Title: PF3D7_0708800, Heat shock protein 110 in Plasmodium falciparum

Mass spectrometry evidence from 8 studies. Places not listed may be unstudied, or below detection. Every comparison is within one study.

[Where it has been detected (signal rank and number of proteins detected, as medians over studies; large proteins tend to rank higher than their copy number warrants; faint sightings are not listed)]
* stage V gametocytes: rank 45 of 2300 (1 study)
* cultured cells: rank 140 of 3500 (3 studies, 37 to 140)
* asexual blood stage (Plasmodium falciparum with Homo sapiens): rank 190 of 5900 (1 study)
* gametocytes: rank 320 of 4300 (1 study)
* cultured cells (Plasmodium falciparum with Homo sapiens): rank 260 of 2500 (1 study)

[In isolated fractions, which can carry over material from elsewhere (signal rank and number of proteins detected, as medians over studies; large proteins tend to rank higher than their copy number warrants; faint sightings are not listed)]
* gametocytes, 25-35% sucrose fraction: rank 300 of 1600 (1 study)
* gametocytes, 35-45% sucrose fraction: rank 440 of 1700 (1 study)

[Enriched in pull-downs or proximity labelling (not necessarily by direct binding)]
* OZ727 probe (1 h) vs DMSO, in click-chemistry pull-downs of alkylated proteins from Plasmodium falciparum-infected human red blood cells: 4x (n=6)